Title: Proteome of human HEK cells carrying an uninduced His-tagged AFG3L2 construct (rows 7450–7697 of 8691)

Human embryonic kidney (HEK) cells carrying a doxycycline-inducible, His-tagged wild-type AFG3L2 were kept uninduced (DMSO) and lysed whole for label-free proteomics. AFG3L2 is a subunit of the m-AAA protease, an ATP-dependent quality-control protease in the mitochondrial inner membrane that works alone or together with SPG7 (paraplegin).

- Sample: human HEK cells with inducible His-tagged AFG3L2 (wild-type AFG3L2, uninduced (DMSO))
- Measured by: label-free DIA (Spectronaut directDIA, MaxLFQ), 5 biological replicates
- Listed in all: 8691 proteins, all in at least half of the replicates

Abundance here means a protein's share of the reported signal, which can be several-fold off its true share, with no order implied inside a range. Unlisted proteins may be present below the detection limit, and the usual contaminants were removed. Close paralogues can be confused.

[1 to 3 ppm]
- ABCC10 ATP-binding cassette sub-family C member 10
- ABCG2 Broad substrate specificity ATP-binding cassette transporter ABCG2
- ABHD18 Protein ABHD18
- ACAP3 Arf-GAP with coiled-coil, ANK repeat and PH domain-containing protein 3
- ADCY3 Adenylate cyclase type 3
- ADGRB1 Adhesion G protein-coupled receptor B1
- AFAP1 Actin filament-associated protein 1
- AFG1L AFG1-like ATPase
- AJUBA LIM domain-containing protein ajuba
- ALDOC Fructose-bisphosphate aldolase C
- ANKRD13B Ankyrin repeat domain-containing protein 13B
- ANKRD44 Serine/threonine-protein phosphatase 6 regulatory ankyrin repeat subunit B
- ANKS6 Ankyrin repeat and SAM domain-containing protein 6
- ANO8 Anoctamin-8
- AP5Z1 AP-5 complex subunit zeta-1
- ARHGAP33 Rho GTPase-activating protein 33
- ARSK Arylsulfatase K
- ATN1 Atrophin-1
- ATP1B2 Sodium/potassium-transporting ATPase subunit beta-2
- ATP2B3 Plasma membrane calcium-transporting ATPase 3
- ATXN7L1 Ataxin-7-like protein 1
- AZI2 5-azacytidine-induced protein 2
- C2CD3 C2 domain-containing protein 3
- CACNB3 Voltage-dependent L-type calcium channel subunit beta-3
- CCDC61 Centrosomal protein CCDC61
- CCDC66 Coiled-coil domain-containing protein 66
- CCDC90B Coiled-coil domain-containing protein 90B, mitochondrial
- CCN1 CCN family member 1
- CCND2 G1/S-specific cyclin-D2
- CDH4 Cadherin-4
- CDYL2 Chromodomain Y-like protein 2
- CEP63 Centrosomal protein of 63 kDa
- CEP72 Centrosomal protein of 72 kDa
- CIC Protein capicua homolog
- CLCN2 Chloride channel protein 2
- CLCN3 H(+)/Cl(-) exchange transporter 3
- CLIP2 CAP-Gly domain-containing linker protein 2
- CLK1 Dual specificity protein kinase CLK1
- CNTNAP3 Contactin-associated protein-like 3
- CNTROB Centrobin
- CRABP1 Cellular retinoic acid-binding protein 1
- CREBZF CREB/ATF bZIP transcription factor
- CSAD Cysteine sulfinic acid decarboxylase
- CSRNP2 Cysteine/serine-rich nuclear protein 2
- CSRP1 Cysteine and glycine-rich protein 1
- CTDSPL CTD small phosphatase-like protein
- DCAF12 DDB1- and CUL4-associated factor 12
- DDIT4 DNA damage-inducible transcript 4 protein
- DECR2 Peroxisomal 2,4-dienoyl-CoA reductase [(3E)-enoyl-CoA-producing]
- DEPDC5 GATOR1 complex protein DEPDC5
- DEPTOR DEP domain-containing mTOR-interacting protein
- DLAT Dihydrolipoyllysine-residue acetyltransferase component of pyruvate dehydrogenase complex, mitochondrial
- DNAH14 Dynein axonemal heavy chain 14
- DOLK Dolichol kinase
- DPY19L4 Probable C-mannosyltransferase DPY19L4
- EFCAB7 EF-hand calcium-binding domain-containing protein 7
- EGLN2 Prolyl hydroxylase EGLN2
- EID2 EP300-interacting inhibitor of differentiation 2
- ELAPOR2 Endosome/lysosome-associated apoptosis and autophagy regulator family member 2
- EPHB3 Ephrin type-B receptor 3
- EXO5 Exonuclease V
- EYA2 Protein phosphatase EYA2
- FAM13A Protein FAM13A
- FAM221A Protein FAM221A
- FASTK Fas-activated serine/threonine kinase
- FBXL4 F-box/LRR-repeat protein 4
- FUT4 Alpha-(1,3)-fucosyltransferase 4
- GALK2 N-acetylgalactosamine kinase
- GALNT10 Polypeptide N-acetylgalactosaminyltransferase 10
- GAMT Guanidinoacetate N-methyltransferase
- GINM1 Glycoprotein integral membrane protein 1
- GMCL1 Germ cell-less protein-like 1
- GRID1 Glutamate receptor ionotropic, delta-1
- GUCY1A1 Guanylate cyclase soluble subunit alpha-1
- HOXD8 Homeobox protein Hox-D8
- HSF2 Heat shock factor protein 2
- HSPBAP1 HSPB1-associated protein 1
- HVCN1 Voltage-gated hydrogen channel 1
- IFI35 Interferon-induced 35 kDa protein
- IFT43 Intraflagellar transport protein 43 homolog
- IL10RB Interleukin-10 receptor subunit beta
- ITGB5 Integrin beta-5
- ITPKA Inositol-trisphosphate 3-kinase A
- JAG2 Protein jagged-2
- KCTD20 BTB/POZ domain-containing protein KCTD20
- KIAA0586 Protein TALPID3
- KLF5 Krueppel-like factor 5
- KLHL29 Kelch-like protein 29
- KLHL42 Kelch-like protein 42
- KMT5B Histone-lysine N-methyltransferase KMT5B
- LCORL Ligand-dependent nuclear receptor corepressor-like protein
- LDHC L-lactate dehydrogenase C chain
- LETM2 LETM1 domain-containing protein LETM2, mitochondrial
- LGR5 Leucine-rich repeat-containing G-protein coupled receptor 5
- LHX3 LIM/homeobox protein Lhx3
- LRFN4 Leucine-rich repeat and fibronectin type-III domain-containing protein 4
- LRP5 Low-density lipoprotein receptor-related protein 5
- LRRC49 Leucine-rich repeat-containing protein 49
- LRRC8B Volume-regulated anion channel subunit LRRC8B
- LSM5 U6 snRNA-associated Sm-like protein LSm5
- LYPLA2 Acyl-protein thioesterase 2
- MAFK Transcription factor MafK
- MAN2B2 Epididymis-specific alpha-mannosidase
- MAP3K6 Mitogen-activated protein kinase kinase kinase 6
- MAP6D1 MAP6 domain-containing protein 1
- MAP9 Microtubule-associated protein 9
- MAPK7 Mitogen-activated protein kinase 7
- MBLAC1 Metallo-beta-lactamase domain-containing protein 1
- MBP Myelin basic protein
- MDM1 Nuclear protein MDM1
- MED12L Mediator of RNA polymerase II transcription subunit 12-like protein
- METTL25 Probable methyltransferase-like protein 25
- MFSD9 Major facilitator superfamily domain-containing protein 9
- MITD1 MIT domain-containing protein 1
- MOCS1 Molybdenum cofactor biosynthesis protein 1
- MUL1 Mitochondrial ubiquitin ligase activator of NFKB 1
- MYNN Myoneurin
- MYORG Myogenesis-regulating glycosidase
- N4BP2L2 NEDD4-binding protein 2-like 2
- NAA40 N-alpha-acetyltransferase 40
- NDNF Protein NDNF
- NDUFA11 NADH dehydrogenase [ubiquinone] 1 alpha subcomplex subunit 11
- NKD2 Protein naked cuticle homolog 2
- NOVA2 RNA-binding protein Nova-2
- NUAK1 NUAK family SNF1-like kinase 1
- NUDT6 Nucleoside diphosphate-linked moiety X motif 6
- NYNRIN Protein NYNRIN
- ODF2L Protein BCAP
- OIP5 Protein Mis18-beta
- OSBPL5 Oxysterol-binding protein-related protein 5
- PARD3B Partitioning defective 3 homolog B
- PARVB Beta-parvin
- PCNX1 Pecanex-like protein 1
- PGAP6 Post-GPI attachment to proteins factor 6
- PGM5 Phosphoglucomutase-like protein 5
- PHYKPL 5-phosphohydroxy-L-lysine phospho-lyase
- PIK3CB Phosphatidylinositol 4,5-bisphosphate 3-kinase catalytic subunit beta isoform
- PIP4P2 Type 2 phosphatidylinositol 4,5-bisphosphate 4-phosphatase
- PLEKHG4B Pleckstrin homology domain-containing family G member 4B
- POC1B POC1 centriolar protein homolog B
- POLQ DNA polymerase theta
- POSTN Periostin
- PPIF Peptidyl-prolyl cis-trans isomerase F, mitochondrial
- PPL Periplakin
- PRAG1 Inactive tyrosine-protein kinase PRAG1
- PRDX5 Peroxiredoxin-5, mitochondrial
- PRIMPOL DNA-directed primase/polymerase protein
- PTPN3 Tyrosine-protein phosphatase non-receptor type 3
- PTRH1 Peptidyl-tRNA hydrolase
- PXN Paxillin
- RAB11FIP4 Rab11 family-interacting protein 4
- RAB20 Ras-related protein Rab-20
- RASEF Ras and EF-hand domain-containing protein
- RFT1 Man(5)GlcNAc(2)-PP-dolichol translocation protein RFT1
- RIC1 Guanine nucleotide exchange factor subunit RIC1
- RIMKLA N-acetylaspartylglutamate synthase A
- RINL Ras and Rab interactor-like protein
- RIPK4 Receptor-interacting serine/threonine-protein kinase 4
- RNF149 E3 ubiquitin-protein ligase RNF149
- RNF6 E3 ubiquitin-protein ligase RNF6
- RTN4R Reticulon-4 receptor
- RUNX2 Runt-related transcription factor 2
- SETD1B Histone-lysine N-methyltransferase SETD1B
- SH2B2 SH2B adapter protein 2
- SH2D3C SH2 domain-containing protein 3C
- SHLD2 Shieldin complex subunit 2
- SHROOM3 Protein Shroom3
- SLC27A6 Long-chain fatty acid transport protein 6
- SLC6A9 Sodium- and chloride-dependent glycine transporter 1
- SMARCD3 SWI/SNF-related matrix-associated actin-dependent regulator of chromatin subfamily D member 3
- SMO Protein smoothened
- SMPDL3A Cyclic GMP-AMP phosphodiesterase SMPDL3A
- SNAPC1 snRNA-activating protein complex subunit 1
- SOS2 Son of sevenless homolog 2
- SOWAHD Ankyrin repeat domain-containing protein SOWAHD
- SOX5 Transcription factor SOX-5
- SPATA24 Spermatogenesis-associated protein 24
- SPIN4 Spindlin-4
- SPPL3 Signal peptide peptidase-like 3
- SPRTN DNA-dependent metalloprotease SPRTN
- SSH1 Protein phosphatase Slingshot homolog 1
- STRADB STE20-related kinase adapter protein beta
- SUPT20H Transcription factor SPT20 homolog
- TAF4B Transcription initiation factor TFIID subunit 4B
- TANK TRAF family member-associated NF-kappa-B activator
- TATDN3 Deoxyribonuclease TATDN3
- TBC1D32 Protein broad-minded
- TBC1D9 TBC1 domain family member 9
- TBKBP1 TANK-binding kinase 1-binding protein 1
- TBX2 T-box transcription factor TBX2
- TCF7L2 Transcription factor 7-like 2
- TCHP Trichoplein keratin filament-binding protein
- TCP10L T-complex protein 10A homolog 1
- THRA Thyroid hormone receptor alpha
- TMEM143 Transmembrane protein 143
- TMEM219 Insulin-like growth factor-binding protein 3 receptor
- TMEM260 Protein O-mannosyl-transferase TMEM260
- TMEM74 Transmembrane protein 74
- TMEM98 Transmembrane protein 98
- TMT1B Thiol S-methyltransferase TMT1B
- TNFAIP3 Tumor necrosis factor alpha-induced protein 3
- TNS3 Tensin-3
- TOR2A Torsin-2A
- TOX2 TOX high mobility group box family member 2
- TRAF4 TNF receptor-associated factor 4
- TRMT10A tRNA methyltransferase 10 homolog A
- TRO Trophinin
- TRPM7 Transient receptor potential cation channel subfamily M member 7
- TRPT1 tRNA 2'-phosphotransferase 1
- TTBK2 Tau-tubulin kinase 2
- TTC39B Tetratricopeptide repeat protein 39B
- TTC8 Tetratricopeptide repeat protein 8
- TTC9C Tetratricopeptide repeat protein 9C
- TTL Tubulin--tyrosine ligase
- UBASH3B Ubiquitin-associated and SH3 domain-containing protein B
- UNKL Putative E3 ubiquitin-protein ligase UNKL
- USP31 Ubiquitin carboxyl-terminal hydrolase 31
- USP43 Ubiquitin carboxyl-terminal hydrolase 43
- VASN Vasorin
- VLDLR Very low-density lipoprotein receptor
- WDTC1 WD and tetratricopeptide repeats protein 1
- WIPF3 WAS/WASL-interacting protein family member 3
- WSB1 WD repeat and SOCS box-containing protein 1
- ZDHHC8 Palmitoyltransferase ZDHHC8
- ZDHHC9 Palmitoyltransferase ZDHHC9
- ZKSCAN4 Zinc finger protein with KRAB and SCAN domains 4
- ZMYND19 Zinc finger MYND domain-containing protein 19
- ZNF100 Zinc finger protein 100
- ZNF14 Zinc finger protein 14
- ZNF146 Zinc finger protein OZF
- ZNF16 Zinc finger protein 16
- ZNF174 Zinc finger protein 174
- ZNF195 Zinc finger protein 195
- ZNF263 Zinc finger protein 263
- ZNF264 Zinc finger protein 264
- ZNF280B Zinc finger protein 280B
- ZNF324 Zinc finger protein 324A
- ZNF543 Zinc finger protein 543
- ZNF564 Zinc finger protein 564
- ZNF568 Zinc finger protein 568
- ZNF691 Zinc finger protein 691
- ZNF7 Zinc finger protein 7
- ZNF761 Zinc finger protein 761
- ZNF777 Zinc finger protein 777
- ZNF827 Zinc finger protein 827
- ZNF84 Zinc finger protein 84
- ZNF845 Zinc finger protein 845
- ZRSR2 U2 small nuclear ribonucleoprotein auxiliary factor 35 kDa subunit-related protein 2